Title: Conserved hypothetical phage protein (SAOUHSC_01583), Staphylococcus aureus

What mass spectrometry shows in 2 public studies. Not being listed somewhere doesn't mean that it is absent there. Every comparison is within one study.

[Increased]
  monensin-resistant mutant 1 vs susceptible parent strain [Staphylococcus aureus USA300 JE2 strains grown in Mueller-Hinton broth]: 1.3× (n=2)

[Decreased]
  monensin-resistant mutant 3 vs susceptible parent strain [Staphylococcus aureus USA300 JE2 strains grown in Mueller-Hinton broth]: 1.5× (n=2)
  3.13 µM I16 vs DMSO, stationary phase [Staphylococcus aureus NCTC 8325 cultures in stationary growth phase]: 1.9× (n=3)